Title: ABC transporter glutamine-binding protein GlnH (APZ42_022745), Daphnia magna

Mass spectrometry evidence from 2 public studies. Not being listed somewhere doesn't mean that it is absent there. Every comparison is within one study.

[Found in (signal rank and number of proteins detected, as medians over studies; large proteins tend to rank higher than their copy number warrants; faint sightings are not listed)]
whole body — #1100 of 4400 (1 study)
whole organism — #1000 of 2300 (1 study)
gut — #1900 of 5000 (1 study)